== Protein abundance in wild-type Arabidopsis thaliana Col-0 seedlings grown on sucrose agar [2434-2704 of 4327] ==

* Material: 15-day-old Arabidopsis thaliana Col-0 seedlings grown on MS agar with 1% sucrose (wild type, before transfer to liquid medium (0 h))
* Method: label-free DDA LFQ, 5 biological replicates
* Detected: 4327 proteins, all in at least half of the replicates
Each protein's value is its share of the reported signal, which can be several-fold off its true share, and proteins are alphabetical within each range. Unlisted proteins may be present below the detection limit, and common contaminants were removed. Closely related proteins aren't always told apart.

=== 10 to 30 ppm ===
gene name	accession	name
ABCB2	Q8LPK2	ABC transporter B family member 2
ABCB29	Q9LZB8	ABC transporter B family member 29, chloroplastic
ABCC1	Q9C8G9	ABC transporter C family member 1
ACA11	Q9M2L4	Putative calcium-transporting ATPase 11, plasma membrane-type
AIR3	Q9ZSP5	Subtilisin-like protease SBT5.3
ALY1	Q8L773	THO complex subunit 4A
ALY3	Q94EH8	THO complex subunit 4C
AP2M	O23140	AP-2 complex subunit mu
APF2	Q9LNJ3	Aspartyl protease family protein 2
APUM1/APUM2/APUM3	Q9ZW07	Pumilio homolog 1
ARASP	O80885	Membrane metalloprotease ARASP, chloroplastic
ARF3	P40940	ADP-ribosylation factor 3
ARGAH1	P46637	Arginase 1, mitochondrial
At1g03350	AT1G03350	BSD domain-containing protein
At1g07700	Q9C5C5	Thioredoxin-like 4, chloroplastic
At1g12010	O65378	1-aminocyclopropane-1-carboxylate oxidase 3
At1g16210	AT1G16210	Coiled-coil domain-containing protein
At1g16790	AT1G16790	At1g16790
At1g23100	AT1G23100	Protein groES
At1g26550	AT1G26550	Peptidyl-prolyl cis-trans isomerase
At1g29530	AT1G29530	At1g29530
At1g30470	AT1G30470	SIT4 phosphatase-associated family protein
At1g32160	AT1G32160	At1g32160/F3C3_6
At1g43190	Q6ICX4	Polypyrimidine tract-binding protein homolog 3
AT1G49670	AT1G49670	
At1g51560	AT1G51560	CREG-like beta-barrel domain-containing protein
AT1G51805	AT1G51805	
At1g65010	F4I8B9	Putative WEB family protein At1g65010, chloroplastic
At1g65270	AT1G65270	ER membrane protein complex subunit 10
At1g69250	AT1G69250	Uncharacterized protein
At1g69510	AT1G69510	cAMP-regulated phosphoprotein 19-related protein
AT1G70200	AT1G70200	
At1g75040	P28493	Pathogenesis-related protein 5
At1g77122	AT1G77122	At1g77122
At1g79990	Q9CAA0	Coatomer subunit beta'-1
At2g03420	AT2G03420	Uncharacterized protein At2g03420
At2g03510	AT2G03510	Expressed protein
At2g16460	AT2G16460	Uncharacterized protein
At2g19680	AT2G19680	Copia-like retroelement pol polyprotein
At2g25670	AT2G25670	(thale cress) hypothetical protein
At2g30170	O64730	Probable protein phosphatase 2C 26
At2g30720	AT2G30720	Uncharacterized protein At2g30720
At2g33410	AT2G33410	RRM domain-containing protein
At2g34560	AT2G34560	(thale cress) hypothetical protein
At2g34970	AT2G34970	Translation initiation factor eIF2B subunit epsilon
At2g37240	Q9ZUU2	Thioredoxin-like protein AAED1, chloroplastic
At2g38770	AT2G38770	Uncharacterized protein At2g38770
At2g39630	AT2G39630	Nucleotide-diphospho-sugar transferases superfamily protein
At2g42770	AT2G42770	Expressed protein
At2g44760	AT2G44760	Dihydroorotate dehydrogenase (DUF3598)
At2g45300	P05466	3-phosphoshikimate 1-carboxyvinyltransferase, chloroplastic
At2g47640	AT2G47640	Small nuclear ribonucleoprotein Sm D2
At3g02420	AT3G02420	AT3g02420/F16B3_5
At3g06610	AT3G06610	DNA-binding enhancer protein-like protein
At3g07660	AT3G07660	Flocculation protein (DUF1296)
At3g10130	Q9SR77	Heme-binding-like protein At3g10130, chloroplastic
At3g11560	AT3G11560	Uncharacterized protein At3g11560
At3g15020	Q9LKA3	Malate dehydrogenase 2, mitochondrial
At3g17930	AT3G17930	DAC
At3g18390	AT3G18390	EMB1865
At3g18410/At1g49140	Q94C12	NADH dehydrogenase [ubiquinone] 1 beta subcomplex subunit 10-B
At3g19340	AT3G19340	Aminopeptidase (DUF3754)
At3g28760	AT3G28760	3-dehydroquinate synthase
At3g32930	AT3G32930	6,7-dimethyl-8-ribityllumazine synthase
At3g50270	AT3G50270	HXXXD-type acyl-transferase family protein
At3g50560	AT3G50560	AT3g50560/T20E23_160
At3g56290	AT3G56290	GATA-type transcription activator N-terminal domain-containing protein
At3g59840	AT3G59840	Allyl alcohol dehydrogenase-like protein
At4g09750	AT4G09750	NAD(P)-binding Rossmann-fold superfamily protein
AT4G12290	AT4G12290	
At4g15630	Q8L8Z1	CASP-like protein 1E1
AT4G16100	AT4G16100	
At4g16380	AT4G16380	Heavy metal transport/detoxification superfamily protein
At4g27640	AT4G27640	AT4G27640 protein
At4g28360	AT4G28360	Large ribosomal subunit protein uL22c
At4g29680	AT4G29680	Alkaline-phosphatase-like family protein
At4g30620	Q9M098	Nucleoid-associated protein At4g30620, chloroplastic
At4g31140	Q9M088	Glucan endo-1,3-beta-glucosidase 5
At4g31480	Q9SV21	Coatomer subunit beta-1
At4g33360	AT4G33360	Uncharacterized protein At4g33360
At4g34950	AT4G34950	Uncharacterized protein
At4g36195	AT4G36195	Prolyl carboxypeptidase like protein
At4g38225	AT4G38225	Glycerol kinase
At5g02050	AT5G02050	At5g02050
At5g03660	AT5G03660	Uncharacterized protein
At5g04440	AT5G04440	(thale cress) hypothetical protein
At5g04710	AT5G04710	aspartyl aminopeptidase
At5g04885	AT5G04885	Uncharacterized protein At5g04885
At5g07340	Q38798	Calnexin homolog 2
At5g12240	AT5G12240	Uncharacterized protein
At5g12950	AT5G12950	Proline-tRNA ligase (DUF1680)
At5g13560	AT5G13560	At5g13560
At5g14540	AT5G14540	AT5G14540 protein
At5g24260	AT5G24260	At5g24260
At5g39590	AT5G39590	(thale cress) hypothetical protein
AT5G42150	AT5G42150	
At5g42220	AT5G42220	AT5g42220/K5J14_2
At5g42770	AT5G42770	(thale cress) hypothetical protein
At5g48790	AT5G48790	LOW PSII ACCUMULATION protein (DUF1995)
At5g52190	AT5G52190	At5g52190
At5g52780	Q9LTD9	Uncharacterized protein PAM68-like
At5g57120	AT5G57120	Srp40 C-terminal domain-containing protein
At5g57170	AT5G57170	L-dopachrome isomerase
At5g57460	AT5G57460	AT5G57460 protein
At5g65250	AT5G65250	Transmembrane protein
At5g67630	AT5G67630	RuvB-like helicase
ATJ2	P42825	Chaperone protein dnaJ 2
ATR1	Q9SB48	NADPH--cytochrome P450 reductase 1
ATR2	Q9SUM3	NADPH--cytochrome P450 reductase 2
AVPL1	Q56ZN6	Pyrophosphate-energized membrane proton pump 2
BETAA-AD	Q9LDK9	Beta-adaptin-like protein A
BGAL6	Q9FFN4	Beta-galactosidase 6
BGLU40	Q9FZE0	Beta-glucosidase 40
BLH6	O65685	BEL1-like homeodomain protein 6
BRO1	F4HXZ1	Vacuolar-sorting protein BRO1
CBSCBSPB4	AT5G50640	CBS domain-containing protein CBSCBSPB5
CBSX1	O23193	CBS domain-containing protein CBSX1, chloroplastic
COX5B-2	Q9SSB8	Cytochrome c oxidase subunit 5b-2, mitochondrial
CP12-1	O22914	Calvin cycle protein CP12-1, chloroplastic
CPP1	Q9FN50	Protein CHAPERONE-LIKE PROTEIN OF POR1, chloroplastic
CSD1	P24704	Superoxide dismutase [Cu-Zn] 1
CSE	Q9C942	Caffeoylshikimate esterase
CSN1	P45432	COP9 signalosome complex subunit 1
CSN3	Q8W575	COP9 signalosome complex subunit 3
CSP3	Q94C69	Cold shock domain-containing protein 3
CSP4	Q38896	Cold shock domain-containing protein 4
CTPA1	F4KHG6	Carboxyl-terminal-processing peptidase 1, chloroplastic
CUL1	Q94AH6	Cullin-1
CUL4	Q8LGH4	Cullin-4
CXE7	Q9ZQ91	Probable carboxylesterase 7
CXXS1	Q8LDI5	Thioredoxin-like protein CXXS1
CYP18-2	Q9SIH1	Peptidyl-prolyl cis-trans isomerase CYP18-2
CYP51G1	Q9SAA9	Sterol 14-demethylase
CYP79F1	Q949U1	Dihomomethionine N-hydroxylase
CYTB5-B	O48845	Cytochrome b5 isoform B
CYTB5-C	Q9ZNV4	Cytochrome B5 isoform C
DDB1A	Q9M0V3	DNA damage-binding protein 1a
DEGP7	Q8RY22	Protease Do-like 7
DSK2B	Q9SII8	Ubiquitin domain-containing protein DSK2b
ECR1	O65041	NEDD8-activating enzyme E1 catalytic subunit
EIF2A	Q9FE78	Eukaryotic translation initiation factor 2 subunit alpha
ENODL17	Q39131	Early nodulin-like protein 17
ENT1	Q8VXY7	Equilibrative nucleotide transporter 1
ERD7	O48832	Protein EARLY-RESPONSIVE TO DEHYDRATION 7, chloroplastic
ERF1-2	Q9LPV8	Eukaryotic peptide chain release factor subunit 1-2
ETFA	Q9C6I6	Electron transfer flavoprotein subunit alpha, mitochondrial
EXL2	Q9FE06	Protein EXORDIUM-like 2
EXO	Q9ZPE7	Protein EXORDIUM
FAHD1/FAHD2	Q93ZE5	Oxaloacetate tautomerase FAHD1, mitochondrial
FHY	Q84MD8	Bifunctional riboflavin kinase/FMN phosphatase
FKBP15-2	Q38936	Peptidyl-prolyl cis-trans isomerase FKBP15-2
FKBP65	Q9FJL3	Peptidyl-prolyl cis-trans isomerase FKBP65
FLR1	Q9LH52	Leucine-rich repeat protein FLOR 1
FOLB2	Q9FM54	Dihydroneopterin aldolase 2
FTSH3	Q84WU8	ATP-dependent zinc metalloprotease FTSH 3, mitochondrial
FTSH9	Q9FIM2	ATP-dependent zinc metalloprotease FTSH 9, chloroplastic
FTSHI1	O22993	Probable inactive ATP-dependent zinc metalloprotease FTSHI 1, chloroplastic
FTSHI2	A8MPR5	Probable inactive ATP-dependent zinc metalloprotease FTSHI 2, chloroplastic
FTSHI4	F4KF14	Probable inactive ATP-dependent zinc metalloprotease FTSHI 4, chloroplastic
GEM	Q8S8F8	GLABRA2 expression modulator
GET3D	Q6DYE4	ATPase GET3D, chloroplastic
GH9B16	Q9SVJ4	Endoglucanase 22
GLP4	P94014	Germin-like protein subfamily 2 member 1
GLU2	Q9T0P4	Ferredoxin-dependent glutamate synthase 2, chloroplastic
GLX2-4	Q8LDW8	Probable hydroxyacylglutathione hydrolase 2, chloroplastic
GNAT7	Q94AC8	GCN5-related N-acetyltransferase 7, chloroplastic
GRP3S	Q9ZSJ6	Glycine-rich protein 3 short isoform
GSTU1	Q9ZW30	Glutathione S-transferase U1
GSTU18	Q9FUS9	Glutathione S-transferase U18
GSTZ1	Q9ZVQ3	Glutathione S-transferase Z1
HAG2	Q9FJT8	Histone acetyltransferase type B catalytic subunit
HDT1	Q9FVE6	Histone deacetylase HDT1
HIR1	Q9FM19	Hypersensitive-induced response protein 1
HPCA1	Q8GZ99	Leucine-rich repeat receptor protein kinase HPCA1
HSP70-2/HSP70-18	P22954	Heat shock 70 kDa protein 2
IJ	Q9LDY9	Protein Iojap, chloroplastic
ILL4	O04373	IAA-amino acid hydrolase ILR1-like 4
ISA3	Q9M0S5	Isoamylase 3, chloroplastic
KDSA1	Q9AV97	2-dehydro-3-deoxyphosphooctonate aldolase 1
KIN2	P31169	Stress-induced protein KIN2
LARP1A	Q940X9	La-related protein 1A
LIF2	Q9ASP6	Heterogeneous nuclear ribonucleoprotein Q
LON1	P93655	Lon protease homolog 1, mitochondrial
MBF1B	Q9LXT3	Multiprotein-bridging factor 1b
MENB	Q8GYN9	1,4-dihydroxy-2-naphthoyl-CoA synthase, peroxisomal
MSR2	Q0WPA5	Protein MANNAN SYNTHESIS-RELATED 2
MTN1	Q9T0I8	5'-methylthioadenosine nucleosidase
NAT6	Q27GI3	Nucleobase-ascorbate transporter 6
NOP5-1	O04658	Probable nucleolar protein 5-1
NPF8.3	P46032	Protein NRT1/ PTR FAMILY 8.3
NSN1	Q9M8Z5	Guanine nucleotide-binding protein-like NSN1
OST3B	Q9SYB5	Probable dolichyl-diphosphooligosaccharide--protein glycosyltransferase subunit 3B
PAS2	Q8VZB2	Very-long-chain (3R)-3-hydroxyacyl-CoA dehydratase PASTICCINO 2
PDAT1	Q9FNA9	Phospholipid:diacylglycerol acyltransferase 1
PER22	P24102	Peroxidase 22
PEX11C	Q9LQ73	Peroxisomal membrane protein 11C
PFD1	Q94AF7	Prefoldin subunit 1
PFD5	P57742	Prefoldin subunit 5
PFK1	Q9M0F9	ATP-dependent 6-phosphofructokinase 1
PFP-ALPHA2	Q9C9K3	Pyrophosphate--fructose 6-phosphate 1-phosphotransferase subunit alpha 2
PIN3	Q9S7Z8	Auxin efflux carrier component 3
PLP2	O48723	Patatin-like protein 2
PP2AB1	Q38821	Serine/threonine protein phosphatase 2A 55 kDa regulatory subunit B alpha isoform
PPC4-2	O81716	Probable protein phosphatase 2C 21
PPH1	P49599	Protein phosphatase 2C 57
PRA1B1	Q9LYN0	PRA1 family protein B1
PSP	O82796	Phosphoserine phosphatase, chloroplastic
PUB1	Q9LF41	Probable ubiquitin conjugation factor E4
PUMPKIN	Q9LSA9	Uridylate kinase PUMPKIN, chloroplastic
PUX1	Q9LK22	Plant UBX domain-containing protein 1
PUX4	Q8RWU7	Plant UBX domain-containing protein 4
PVA11	Q8VZ95	Vesicle-associated protein 1-1
PVA41	Q1ECE0	Vesicle-associated protein 4-1
PXN	O04200	Peroxisomal nicotinamide adenine dinucleotide carrier
QPT	Q9ZU32	Nicotinate-nucleotide pyrophosphorylase [carboxylating], chloroplastic
RABA1B	Q39222	Ras-related protein RABA1b
RABA4A	Q9FJN8	Ras-related protein RABA4a
RABB1B	Q38922	Ras-related protein RABB1b
RABF1	Q9CB01	Ras-related protein RABF1
RABG3F	Q9LS94	Ras-related protein RABG3f
RACK1B	Q9C4Z6	Small ribosomal subunit protein RACK1y
RACK1C	Q9LV28	Small ribosomal subunit protein RACK1x
RANBP1C	P92985	Ran-binding protein 1 homolog c
RBG5	Q9C909	Glycine-rich RNA-binding protein 5, mitochondrial
RBP45A	Q9FPJ8	Polyadenylate-binding protein RBP45A
RCE1	Q9SDY5	NEDD8-conjugating enzyme Ubc12
RD19A	P43296	Cysteine protease RD19A
RD29A	Q06738	Low-temperature-induced 78 kDa protein
RFS5	Q9FND9	Probable galactinol--sucrose galactosyltransferase 5
RH39	Q56X76	DEAD-box ATP-dependent RNA helicase 39
RH6	Q94BV4	DEAD-box ATP-dependent RNA helicase 6
RHIP1	Q84K90	RGS1-HXK1-interacting protein 1
RIN4	Q8GYN5	RPM1-interacting protein 4
RKL1	Q9LP77	Probable inactive receptor kinase At1g48480
RPN13	O48726	26S proteasome regulatory subunit RPN13
RPP1B	O23095	Large ribosomal subunit protein P1z
RPS13B	P59224	Small ribosomal subunit protein uS15y
SAD2	F4IRR2	Importin beta-like SAD2
SAR1A	O04834	Small COPII coat GTPase SAR1A
SBT1.6	O49607	Subtilisin-like protease SBT1.6
SBT3.13	Q8GUK4	Subtilisin-like protease SBT3.13
SCAMP3	Q9M5P2	Secretory carrier-associated membrane protein 3
SCPL25	Q8L9Y0	Serine carboxypeptidase-like 25
SCPL26	Q9ZQQ0	Serine carboxypeptidase-like 26
SCPL35	Q9LEY1	Serine carboxypeptidase-like 35
SCPL46	Q8VY01	Serine carboxypeptidase-like 46
SCPL49	P32826	Serine carboxypeptidase-like 49
SEC13B	O64740	Protein transport protein SEC13 homolog B
SEC221	Q94AU2	25.3 kDa vesicle transport protein SEC22-1
SEC24B	Q9M291	Protein transport protein SEC24 B
SEC6	Q94AI6	Exocyst complex component SEC6
SEC61G2	AT5G50460	Protein transport protein Sec61 subunit gamma-1
SKP1A	Q39255	SKP1-like protein 1A
SNAT2	Q9C666	GCN5-related N-acetyltransferase 1, chloroplastic
SOT17	Q9FZ80	Cytosolic sulfotransferase 17
SPR1	Q9SJW3	Protein SPIRAL1
SPT6	A8MS85	Transcription elongation factor SPT6 homolog
STT3B	Q9FX21	Dolichyl-diphosphooligosaccharide--protein glycosyltransferase subunit STT3B
SUC1	Q39232	Sucrose transport protein SUC1
SYT5	Q8L706	Synaptotagmin-5
THA2	Q9FPH3	Probable low-specificity L-threonine aldolase 2
TIC32	A2RVM0	Short-chain dehydrogenase TIC 32, chloroplastic
TIM9	Q9XGX9	Mitochondrial import inner membrane translocase subunit TIM9
TMN11	Q9FYQ8	Transmembrane 9 superfamily member 11
TOL9	Q8L860	TOM1-like protein 9
TOM2A	Q9C5W7	Tobamovirus multiplication protein 2A
UBC35	Q94A97	Ubiquitin-conjugating enzyme E2 35
UGT71B7	Q9LSY5	UDP-glycosyltransferase 71B7
UXS3	Q9FIE8	UDP-glucuronic acid decarboxylase 3
WDL5	Q94C48	Protein WVD2-like 5
YKT61	Q9ZRD6	VAMP-like protein YKT61